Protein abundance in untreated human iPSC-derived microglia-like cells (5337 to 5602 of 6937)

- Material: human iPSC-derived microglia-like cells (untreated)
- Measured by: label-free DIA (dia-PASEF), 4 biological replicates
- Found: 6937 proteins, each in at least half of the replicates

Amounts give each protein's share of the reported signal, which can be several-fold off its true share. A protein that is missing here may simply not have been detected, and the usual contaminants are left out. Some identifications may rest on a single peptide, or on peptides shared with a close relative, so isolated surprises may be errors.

5337. Centrin-2 (CETN2) [P41208]  8.6 ppm
5338. Thioredoxin-interacting protein (TXNIP) [Q9H3M7]  8.6 ppm
5339. Keratin, type I cytoskeletal 18 (KRT18) [P05783]  8.6 ppm
5340. Very-long-chain (3R)-3-hydroxyacyl-CoA dehydratase 2 (HACD2) [Q6Y1H2]  8.6 ppm
5341. Ubiquitin-conjugating enzyme E2 J1 (UBE2J1) [Q9Y385]  8.6 ppm
5342. Zinc finger CCCH domain-containing protein 13 (ZC3H13) [Q5T200]  8.6 ppm
5343. Calcineurin subunit B type 1 (PPP3R1) [P63098]  8.6 ppm
5344. General transcription factor IIH subunit 1 (GTF2H1) [P32780]  8.6 ppm
5345. Zinc finger protein with KRAB and SCAN domains 1 (ZKSCAN1) [P17029]  8.6 ppm
5346. RNA-binding protein 42 (RBM42) [Q9BTD8]  8.6 ppm
5347. Neprilysin (MME) [P08473]  8.5 ppm
5348. DNA excision repair protein ERCC-5 (ERCC5) [P28715]  8.5 ppm
5349. Serine/threonine-protein phosphatase 4 regulatory subunit 2 (PPP4R2) [Q9NY27]  8.5 ppm
5350. Transcriptional adapter 2-beta (TADA2B) [Q86TJ2]  8.5 ppm
5351. SURP and G-patch domain-containing protein 1 (SUGP1) [Q8IWZ8]  8.5 ppm
5352. FMR1-interacting protein NUFIP2 (NUFIP2) [Q7Z417]  8.5 ppm
5353. Calcium-independent phospholipase A2-gamma (PNPLA8) [Q9NP80]  8.5 ppm
5354. Reactive oxygen species modulator 1 (ROMO1) [P60602]  8.5 ppm
5355. Volume-regulated anion channel subunit LRRC8A (LRRC8A) [Q8IWT6]  8.5 ppm
5356. Zinc finger protein 629 (ZNF629) [Q9UEG4]  8.5 ppm
5357. tRNA pseudouridine synthase Pus10 (PUS10) [Q3MIT2]  8.5 ppm
5358. Alpha-ketoglutarate-dependent dioxygenase alkB homolog 4 (ALKBH4) [Q9NXW9]  8.5 ppm
5359. Testis-specific Y-encoded-like protein 2 (TSPYL2) [Q9H2G4]  8.4 ppm
5360. Poly(ADP-ribose) glycohydrolase (PARG) [Q86W56]  8.4 ppm
5361. SLAM family member 8 (SLAMF8) [Q9P0V8]  8.4 ppm
5362. Protein-tyrosine sulfotransferase 2 (TPST2) [O60704]  8.4 ppm
5363. Telomerase-binding protein EST1A (SMG6) [Q86US8]  8.4 ppm
5364. Rho GTPase-activating protein 6 (ARHGAP6) [O43182]  8.4 ppm
5365. Coiled-coil domain-containing protein 12 (CCDC12) [Q8WUD4]  8.4 ppm
5366. Periphilin-1 (PPHLN1) [Q8NEY8]  8.4 ppm
5367. FAST kinase domain-containing protein 1, mitochondrial (FASTKD1) [Q53R41]  8.4 ppm
5368. N-alpha-acetyltransferase 20 (NAA20) [P61599]  8.4 ppm
5369. Transmembrane protein 256 (TMEM256) [Q8N2U0]  8.4 ppm
5370. Choline/ethanolamine transporter FLVCR2 (FLVCR2) [Q9UPI3]  8.4 ppm
5371. MICOS complex subunit MIC13 (MICOS13) [Q5XKP0]  8.4 ppm
5372. E3 ubiquitin-protein ligase RNF138 (RNF138) [Q8WVD3]  8.4 ppm
5373. Leukocyte receptor cluster member 8 (LENG8) [Q96PV6]  8.4 ppm
5374. Biogenesis of lysosome-related organelles complex 1 subunit 3 (BLOC1S3) [Q6QNY0]  8.4 ppm
5375. Bcl-2-like protein 11 (BCL2L11) [O43521]  8.4 ppm
5376. Guanine nucleotide-binding protein G(I)/G(S)/G(O) subunit gamma-7 (GNG7) [O60262]  8.4 ppm
5377. Vesicle transport protein SFT2B (SFT2D2) [O95562]  8.4 ppm
5378. Secernin-2 (SCRN2) [Q96FV2]  8.3 ppm
5379. RNA guanine-N7 methyltransferase activating subunit (RAMAC) [Q9BTL3]  8.3 ppm
5380. Chromodomain Y-like protein (CDYL) [Q9Y232]  8.3 ppm
5381. Tryptophan--tRNA ligase, mitochondrial (WARS2) [Q9UGM6]  8.3 ppm
5382. F-box/LRR-repeat protein 8 (FBXL8) [Q96CD0]  8.3 ppm
5383. Cyclin-dependent kinase 13 (CDK13) [Q14004]  8.3 ppm
5384. RAB11-binding protein RELCH (RELCH) [Q9P260]  8.3 ppm
5385. Lymphocyte antigen 96 (LY96) [Q9Y6Y9]  8.3 ppm
5386. Collagen alpha-1(XII) chain (COL12A1) [Q99715]  8.3 ppm
5387. DNA dC->dU-editing enzyme APOBEC-3C (APOBEC3C) [Q9NRW3]  8.3 ppm
5388. N-alpha-acetyltransferase 40 (NAA40) [Q86UY6]  8.3 ppm
5389. Ubiquitin carboxyl-terminal hydrolase 16 (USP16) [Q9Y5T5]  8.3 ppm
5390. RNA-binding motif protein, X-linked 2 (RBMX2) [Q9Y388]  8.3 ppm
5391. Serine/threonine-protein kinase TAO2 (TAOK2) [Q9UL54]  8.3 ppm
5392. Immunoglobulin mu Fc receptor (FCMR) [O60667]  8.3 ppm
5393. Butyrophilin subfamily 2 member A1 (BTN2A1) [Q7KYR7]  8.3 ppm
5394. RalBP1-associated Eps domain-containing protein 2 (REPS2) [Q8NFH8]  8.3 ppm
5395. NF-X1-type zinc finger protein NFXL1 (NFXL1) [Q6ZNB6]  8.2 ppm
5396. Mitofusin-1 (MFN1) [Q8IWA4]  8.2 ppm
5397. BolA-like protein 3 (BOLA3) [Q53S33]  8.2 ppm
5398. Mitochondrial transcription rescue factor 1 (MTRES1) [Q9P0P8]  8.2 ppm
5399. Ubiquitin-conjugating enzyme E2 Q2 (UBE2Q2) [Q8WVN8]  8.2 ppm
5400. Nonsense-mediated mRNA decay factor SMG5 (SMG5) [Q9UPR3]  8.2 ppm
5401. Desmoplakin (DSP) [P15924]  8.2 ppm
5402. Probable RNA/DNA demethylase ALKBH6 (ALKBH6) [Q3KRA9]  8.2 ppm, seen in 3 of 4
5403. Uncharacterized bromodomain-containing protein 10 (BRD10) [Q5HYC2]  8.2 ppm, seen in 3 of 4
5404. NFU1 iron-sulfur cluster scaffold homolog, mitochondrial (NFU1) [Q9UMS0]  8.2 ppm
5405. Probable ATP-dependent RNA helicase DDX20 (DDX20) [Q9UHI6]  8.2 ppm
5406. EMILIN-1 (EMILIN1) [Q9Y6C2]  8.2 ppm, seen in 3 of 4
5407. NFX1-type zinc finger-containing protein 1 (ZNFX1) [Q9P2E3]  8.2 ppm
5408. FERM domain-containing protein 4A (FRMD4A) [Q9P2Q2]  8.2 ppm
5409. NAD-dependent protein deacetylase sirtuin-3, mitochondrial (SIRT3) [Q9NTG7]  8.2 ppm
5410. Metaxin-3 (MTX3) [Q5HYI7]  8.2 ppm
5411. Non-structural maintenance of chromosomes element 1 homolog (NSMCE1) [Q8WV22]  8.2 ppm
5412. Phosphoprotein associated with glycosphingolipid-enriched microdomains 1 (PAG1) [Q9NWQ8]  8.2 ppm
5413. Nuclear pore glycoprotein p62 (NUP62) [P37198]  8.2 ppm
5414. Prostaglandin reductase 3 (PTGR3) [Q8N4Q0]  8.2 ppm
5415. Protein-glucosylgalactosylhydroxylysine glucosidase (PGGHG) [Q32M88]  8.2 ppm
5416. Phosphatidylserine synthase 1 (PTDSS1) [P48651]  8.2 ppm
5417. Cystinosin (CTNS) [O60931]  8.2 ppm
5418. Eukaryotic peptide chain release factor GTP-binding subunit ERF3B (GSPT2) [Q8IYD1]  8.2 ppm
5419. E3 ubiquitin-protein ligase RNF135 (RNF135) [Q8IUD6]  8.1 ppm
5420. Nucleoporin p58/p45 (NUP58) [Q9BVL2]  8.1 ppm
5421. Mediator of RNA polymerase II transcription subunit 15 (MED15) [Q96RN5]  8.1 ppm
5422. AT-rich interactive domain-containing protein 3B (ARID3B) [Q8IVW6]  8.1 ppm
5423. Lysosomal cobalamin transporter ABCD4 (ABCD4) [O14678]  8.1 ppm
5424. CMP-N-acetylneuraminate-poly-alpha-2,8-sialyltransferase (ST8SIA4) [Q92187]  8.1 ppm
5425. Ankyrin repeat and BTB/POZ domain-containing protein 1 (ABTB1) [Q969K4]  8.1 ppm
5426. Surfeit locus protein 2 (SURF2) [Q15527]  8.1 ppm
5427. DNA dC->dU-editing enzyme APOBEC-3B (APOBEC3B) [Q9UH17]  8.1 ppm
5428. U5 small nuclear ribonucleoprotein TSSC4 (TSSC4) [Q9Y5U2]  8.1 ppm
5429. Nuclear receptor coactivator 3 (NCOA3) [Q9Y6Q9]  8.1 ppm
5430. F-box/WD repeat-containing protein 2 (FBXW2) [Q9UKT8]  8.1 ppm
5431. Transmembrane protein 87A (TMEM87A) [Q8NBN3]  8.1 ppm
5432. Scm-like with four MBT domains protein 2 (SFMBT2) [Q5VUG0]  8.1 ppm
5433. Kelch domain-containing protein 8B (KLHDC8B) [Q8IXV7]  8.1 ppm
5434. Nck-associated protein 1 (NCKAP1) [Q9Y2A7]  8.1 ppm
5435. TRAF3-interacting JNK-activating modulator (TRAF3IP3) [Q9Y228]  8.1 ppm
5436. Ribonuclease P protein subunit p40 (RPP40) [O75818]  8.1 ppm
5437. DnaJ homolog subfamily C member 17 (DNAJC17) [Q9NVM6]  8.1 ppm
5438. Mediator of RNA polymerase II transcription subunit 30 (MED30) [Q96HR3]  8.1 ppm
5439. SH3 domain-binding protein 5-like (SH3BP5L) [Q7L8J4]  8.1 ppm
5440. C-myc promoter-binding protein (DENND4A) [Q7Z401]  8.1 ppm
5441. tRNA (adenine(58)-N(1))-methyltransferase, mitochondrial (TRMT61B) [Q9BVS5]  8.1 ppm
5442. Sodium-dependent multivitamin transporter (SLC5A6) [Q9Y289]  8.1 ppm
5443. Ubiquitin carboxyl-terminal hydrolase 11 (USP11) [P51784]  8.1 ppm
5444. Membrane-spanning 4-domains subfamily A member 6A (MS4A6A) [Q9H2W1]  8.1 ppm
5445. Sp110 nuclear body protein (SP110) [Q9HB58]  8.1 ppm
5446. Histone-lysine N-methyltransferase SETD7 (SETD7) [Q8WTS6]  8.1 ppm
5447. Golgi SNAP receptor complex member 2 (GOSR2) [O14653]  8 ppm
5448. Mitochondrial import inner membrane translocase subunit Tim10 B (TIMM10B) [Q9Y5J6]  8 ppm
5449. tRNA-dihydrouridine(20) synthase [NAD(P)+]-like (DUS2) [Q9NX74]  8 ppm
5450. C-C motif chemokine 22 (CCL22) [O00626]  8 ppm
5451. Golgi integral membrane protein 4 (GOLIM4) [O00461]  8 ppm
5452. Vacuolar protein sorting-associated protein 37B (VPS37B) [Q9H9H4]  8 ppm
5453. Telomere length regulation protein TEL2 homolog (TELO2) [Q9Y4R8]  8 ppm
5454. Histone PARylation factor 1 (HPF1) [Q9NWY4]  8 ppm
5455. Phospholipase D2 (PLD2) [O14939]  8 ppm
5456. Soluble calcium-activated nucleotidase 1 (CANT1) [Q8WVQ1]  8 ppm
5457. Target of rapamycin complex 2 subunit MAPKAP1 (MAPKAP1) [Q9BPZ7]  8 ppm
5458. Putative RNA-binding protein 15B (RBM15B) [Q8NDT2]  8 ppm
5459. KICSTOR subunit 2 (KICS2) [Q96MD2]  8 ppm
5460. Pogo transposable element with KRAB domain (POGK) [Q9P215]  8 ppm
5461. Actin-binding protein WASF1 (WASF1) [Q92558]  8 ppm
5462. N-acylneuraminate-9-phosphatase (NANP) [Q8TBE9]  8 ppm
5463. Protein PEAK3 (PEAK3) [Q6ZS72]  8 ppm
5464. Coiled-coil domain-containing protein 106 (CCDC106) [Q9BWC9]  8 ppm
5465. Protein O-glucosyltransferase 2 (POGLUT2) [Q6UW63]  8 ppm
5466. G/T mismatch-specific thymine DNA glycosylase (TDG) [Q13569]  8 ppm
5467. Histone deacetylase complex subunit SAP30L (SAP30L) [Q9HAJ7]  8 ppm
5468. Serine/threonine-protein kinase SIK2 (SIK2) [Q9H0K1]  8 ppm, seen in 3 of 4
5469. Leptin receptor gene-related protein (LEPROT) [O15243]  8 ppm
5470. c-Myc-binding protein (MYCBP) [Q99417]  8 ppm
5471. E3 ubiquitin-protein ligase NRDP1 (RNF41) [Q9H4P4]  8 ppm
5472. SLP adapter and CSK-interacting membrane protein (SCIMP) [Q6UWF3]  8 ppm
5473. Molybdate-anion transporter (MFSD5) [Q6N075]  8 ppm
5474. R3H domain-containing protein 1 (R3HDM1) [Q15032]  7.9 ppm
5475. Thiamine-triphosphatase (THTPA) [Q9BU02]  7.9 ppm
5476. Leucine-rich repeat flightless-interacting protein 2 (LRRFIP2) [Q9Y608]  7.9 ppm
5477. Ribosomal RNA-processing protein 7 homolog A (RRP7A) [Q9Y3A4]  7.9 ppm
5478. Phospholipid-transporting ATPase IF (ATP11B) [Q9Y2G3]  7.9 ppm
5479. Acyl-CoA-binding domain-containing protein 6 (ACBD6) [Q9BR61]  7.9 ppm
5480. Protein SCAF11 (SCAF11) [Q99590]  7.9 ppm
5481. Pleckstrin homology-like domain family A member 1 (PHLDA1) [Q8WV24]  7.9 ppm
5482. Cyclin-dependent kinase 4 inhibitor C (CDKN2C) [P42773]  7.9 ppm, seen in 3 of 4
5483. Microprocessor complex subunit DGCR8 (DGCR8) [Q8WYQ5]  7.9 ppm
5484. KICSTOR complex protein SZT2 (SZT2) [Q5T011]  7.9 ppm
5485. Histone-lysine N-methyltransferase EHMT1 (EHMT1) [Q9H9B1]  7.9 ppm
5486. Nucleoside diphosphate kinase homolog 7 (NME7) [Q9Y5B8]  7.9 ppm
5487. RAB6A-GEF complex partner protein 2 (RGP1) [Q92546]  7.9 ppm
5488. Armadillo repeat-containing X-linked protein 1 (ARMCX1) [Q9P291]  7.9 ppm
5489. Solute carrier family 26 member 6 (SLC26A6) [Q9BXS9]  7.9 ppm
5490. Kinesin-like protein KIF3A (KIF3A) [Q9Y496]  7.9 ppm
5491. Cyclin-dependent kinase 2-interacting protein (CINP) [Q9BW66]  7.9 ppm
5492. CD302 antigen (CD302) [Q8IX05]  7.9 ppm
5493. Multivesicular body subunit 12B (MVB12B) [Q9H7P6]  7.9 ppm, seen in 3 of 4
5494. 5-cytosine rRNA methyltransferase NSUN4 (NSUN4) [Q96CB9]  7.9 ppm
5495. Rab proteins geranylgeranyltransferase component A 1 (CHM) [P24386]  7.9 ppm
5496. Class E basic helix-loop-helix protein 41 (BHLHE41) [Q9C0J9]  7.8 ppm
5497. Protein phosphatase EYA3 (EYA3) [Q99504]  7.8 ppm
5498. AP-3 complex subunit mu-2 (AP3M2) [P53677]  7.8 ppm
5499. AN1-type zinc finger protein 2B (ZFAND2B) [Q8WV99]  7.8 ppm
5500. Mitochondrial import receptor subunit TOM6 homolog (TOMM6) [Q96B49]  7.8 ppm
5501. E3 ubiquitin-protein ligase RNF149 (RNF149) [Q8NC42]  7.8 ppm
5502. Serine/threonine-protein kinase PLK1 (PLK1) [P53350]  7.8 ppm
5503. RNA-binding protein 34 (RBM34) [P42696]  7.8 ppm
5504. Mediator of RNA polymerase II transcription subunit 12 (MED12) [Q93074]  7.8 ppm
5505. Major facilitator superfamily domain-containing protein 3 (MFSD3) [Q96ES6]  7.8 ppm
5506. Vitamin K-dependent gamma-carboxylase (GGCX) [P38435]  7.8 ppm
5507. MICAL-like protein 1 (MICALL1) [Q8N3F8]  7.8 ppm
5508. Calcium uptake protein 1, mitochondrial (MICU1) [Q9BPX6]  7.8 ppm
5509. Repressor of RNA polymerase III transcription MAF1 homolog (MAF1) [Q9H063]  7.8 ppm
5510. GPN-loop GTPase 1 (GPN1) [Q9HCN4]  7.8 ppm
5511. Transcription factor RelB (RELB) [Q01201]  7.8 ppm
5512. Phosphoserine aminotransferase (PSAT1) [Q9Y617]  7.8 ppm
5513. Cytochrome b-c1 complex subunit 10 (UQCR11) [O14957]  7.7 ppm
5514. Serpin B7 (SERPINB7) [O75635]  7.7 ppm
5515. DIS3-like exonuclease 1 (DIS3L) [Q8TF46]  7.7 ppm
5516. Interferon regulatory factor 2 (IRF2) [P14316]  7.7 ppm
5517. Nesprin-1 (SYNE1) [Q8NF91]  7.7 ppm
5518. G protein pathway suppressor 2 (GPS2) [Q13227]  7.7 ppm
5519. Nucleolar protein 14 (NOP14) [P78316]  7.7 ppm
5520. Tyrosine-protein phosphatase non-receptor type 18 (PTPN18) [Q99952]  7.7 ppm
5521. Nuclear receptor 2C2-associated protein (NR2C2AP) [Q86WQ0]  7.7 ppm
5522. Cilia- and flagella-associated protein 418 (CFAP418) [Q96NL8]  7.7 ppm
5523. T-cell surface glycoprotein CD1b (CD1B) [P29016]  7.7 ppm
5524. Pre-mRNA-splicing factor SPF27 (BCAS2) [O75934]  7.7 ppm
5525. BTB/POZ domain-containing adapter for CUL3-mediated RhoA degradation protein 2 (TNFAIP1) [Q13829]  7.7 ppm
5526. Carnitine O-palmitoyltransferase 1, liver isoform (CPT1A) [P50416]  7.7 ppm
5527. High affinity cationic amino acid transporter 1 (SLC7A1) [P30825]  7.6 ppm
5528. Phospholipase D1 (PLD1) [Q13393]  7.6 ppm
5529. Metalloendopeptidase OMA1, mitochondrial (OMA1) [Q96E52]  7.6 ppm
5530. Menin (MEN1) [O00255]  7.6 ppm
5531. Zinc finger TRAF-type-containing protein 1 (ZFTRAF1) [P0DTL6]  7.6 ppm
5532. Lysine-specific demethylase 5C (KDM5C) [P41229]  7.6 ppm
5533. TATA element modulatory factor (TMF1) [P82094]  7.6 ppm
5534. Splicing factor C9orf78 (C9orf78) [Q9NZ63]  7.6 ppm
5535. CCR4-NOT transcription complex subunit 11 (CNOT11) [Q9UKZ1]  7.6 ppm
5536. Renalase (RNLS) [Q5VYX0]  7.6 ppm
5537. E3 ubiquitin-protein ligase RING1 (RING1) [Q06587]  7.6 ppm
5538. RanBP2-like and GRIP domain-containing protein 3 (RGPD3) [A6NKT7]  7.6 ppm, seen in 3 of 4
5539. NADH dehydrogenase (ubiquinone) complex I, assembly factor 6 (NDUFAF6) [Q330K2]  7.6 ppm
5540. HEAT repeat-containing protein 6 (HEATR6) [Q6AI08]  7.6 ppm
5541. TAF5-like RNA polymerase II p300/CBP-associated factor-associated factor 65 kDa subunit 5L (TAF5L) [O75529]  7.6 ppm
5542. TRIO and F-actin-binding protein (TRIOBP) [Q9H2D6]  7.6 ppm
5543. Ras GTPase-activating protein 4B (RASA4B) [C9J798]  7.6 ppm
5544. RCC1 and BTB domain-containing protein 1 (RCBTB1) [Q8NDN9]  7.5 ppm
5545. HIG1 domain family member 1C (HIGD1C/HIGD1A) [A8MV81]  7.5 ppm
5546. MAP kinase-activating death domain protein (MADD) [Q8WXG6]  7.5 ppm
5547. Myelin basic protein (MBP) [P02686]  7.5 ppm
5548. Transmembrane protein 106B (TMEM106B) [Q9NUM4]  7.5 ppm
5549. Bromodomain adjacent to zinc finger domain protein 1A (BAZ1A) [Q9NRL2]  7.5 ppm
5550. Myoglobin (MB) [P02144]  7.5 ppm
5551. Protein KTI12 homolog (KTI12) [Q96EK9]  7.5 ppm
5552. Zinc finger protein ZPR1 (ZPR1) [O75312]  7.5 ppm
5553. ATP-binding cassette sub-family C member 10 (ABCC10) [Q5T3U5]  7.5 ppm
5554. BAR/IMD domain-containing adapter protein 2-like 1 (BAIAP2L1) [Q9UHR4]  7.5 ppm
5555. DNA topoisomerase 3-beta-1 (TOP3B) [O95985]  7.5 ppm
5556. Nuclear receptor-binding factor 2 (NRBF2) [Q96F24]  7.5 ppm
5557. Lysophosphatidic acid receptor 5 (LPAR5) [Q9H1C0]  7.5 ppm
5558. ADP-ribosylation factor-like protein 11 (ARL11) [Q969Q4]  7.5 ppm
5559. Dolichyl pyrophosphate Man9GlcNAc2 alpha-1,3-glucosyltransferase (ALG6) [Q9Y672]  7.5 ppm
5560. Dual specificity mitogen-activated protein kinase kinase 7 (MAP2K7) [O14733]  7.5 ppm
5561. Jupiter microtubule associated homolog 1 (JPT1) [Q9UK76]  7.5 ppm
5562. DNA-directed RNA polymerase III subunit RPC2 (POLR3B) [Q9NW08]  7.5 ppm
5563. Palmitoyltransferase ZDHHC20 (ZDHHC20) [Q5W0Z9]  7.5 ppm
5564. Ankyrin repeat and LEM domain-containing protein 2 (ANKLE2) [Q86XL3]  7.5 ppm
5565. Ankyrin repeat domain-containing protein 13B (ANKRD13B) [Q86YJ7]  7.4 ppm
5566. Probable ATP-dependent RNA helicase DDX59 (DDX59) [Q5T1V6]  7.4 ppm
5567. Low affinity immunoglobulin gamma Fc region receptor III-A (FCGR3A) [P08637]  7.4 ppm
5568. Protein disulfide isomerase CRELD1 (CRELD1) [Q96HD1]  7.4 ppm
5569. Transmembrane protein 87B (TMEM87B) [Q96K49]  7.4 ppm
5570. AT-rich interactive domain-containing protein 2 (ARID2) [Q68CP9]  7.4 ppm
5571. Alpha-1,3-mannosyl-glycoprotein 4-beta-N-acetylglucosaminyltransferase A (MGAT4A) [Q9UM21]  7.4 ppm
5572. Spectrin beta chain, erythrocytic (SPTB) [P11277]  7.4 ppm
5573. Protein FAM32A (FAM32A) [Q9Y421]  7.4 ppm, seen in 3 of 4
5574. UDP-N-acetylglucosamine transferase subunit ALG13 (ALG13) [Q9NP73]  7.4 ppm
5575. Solute carrier family 66 member 3 (SLC66A3) [Q8N755]  7.4 ppm
5576. Ubiquilin-4 (UBQLN4) [Q9NRR5]  7.4 ppm
5577. ATPase family AAA domain-containing protein 2B (ATAD2B) [Q9ULI0]  7.4 ppm
5578. tRNA selenocysteine 1-associated protein 1 (TRNAU1AP) [Q9NX07]  7.3 ppm
5579. CD151 antigen (CD151) [P48509]  7.3 ppm
5580. Glucose-6-phosphatase 3 (G6PC3) [Q9BUM1]  7.3 ppm
5581. Serine/threonine-protein kinase SIK3 (SIK3) [Q9Y2K2]  7.3 ppm
5582. Sarcolemmal membrane-associated protein (SLMAP) [Q14BN4]  7.3 ppm
5583. Calpain-15 (CAPN15) [O75808]  7.3 ppm
5584. AN1-type zinc finger protein 5 (ZFAND5) [O76080]  7.3 ppm
5585. Asparagine synthetase [glutamine-hydrolyzing] (ASNS) [P08243]  7.3 ppm
5586. Serine/threonine-protein kinase D2 (PRKD2) [Q9BZL6]  7.3 ppm
5587. Beta-parvin (PARVB) [Q9HBI1]  7.3 ppm
5588. Mediator of RNA polymerase II transcription subunit 27 (MED27) [Q6P2C8]  7.3 ppm
5589. Something about silencing protein 10 (UTP3) [Q9NQZ2]  7.3 ppm
5590. Ubiquitin domain-containing protein 2 (UBTD2/UBTD1) [Q8WUN7]  7.3 ppm
5591. Putative E3 ubiquitin-protein ligase UBR7 (UBR7) [Q8N806]  7.3 ppm
5592. HAUS augmin-like complex subunit 6 (HAUS6) [Q7Z4H7]  7.3 ppm
5593. Protein CIP2A (CIP2A) [Q8TCG1]  7.3 ppm, seen in 3 of 4
5594. Choline transporter-like protein 2 (SLC44A2) [Q8IWA5]  7.3 ppm
5595. Formin-binding protein 4 (FNBP4) [Q8N3X1]  7.3 ppm
5596. Leucine zipper protein 1 (LUZP1) [Q86V48]  7.3 ppm
5597. TBC1 domain family member 20 (TBC1D20) [Q96BZ9]  7.3 ppm
5598. Chromosome transmission fidelity protein 18 homolog (CHTF18) [Q8WVB6]  7.3 ppm
5599. E3 ubiquitin-protein ligase ZFP91 (ZFP91) [Q96JP5]  7.3 ppm
5600. Vacuolar ATPase assembly protein VMA12 (VMA12) [Q8N511]  7.3 ppm
5601. Stromal interaction molecule 2 (STIM2) [Q9P246]  7.3 ppm
5602. Nonsense-mediated mRNA decay factor SMG7 (SMG7) [Q92540]  7.3 ppm